# PF3D7_1123300 (RING zinc finger protein, putative) in Plasmodium falciparum

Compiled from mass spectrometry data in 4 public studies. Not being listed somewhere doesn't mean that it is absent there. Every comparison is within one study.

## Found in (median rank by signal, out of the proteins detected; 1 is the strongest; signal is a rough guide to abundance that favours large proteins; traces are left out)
cultured cells: #1800 of 3900 (2 studies, 1600 to 1900)
asexual blood stage (Plasmodium falciparum with Homo sapiens): #3100 of 5900 (1 study)
gametocytes: #2700 of 4300 (1 study)

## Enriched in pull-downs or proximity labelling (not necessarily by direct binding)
rapalog-induced miniTurbo recruitment to PfVAP vs no rapalog [streptavidin pull-downs from Plasmodium falciparum 3D7 blood-stage parasites expressing 2xFKBP-PfVAP and FRB-miniTurbo]: 4.9× (n=3)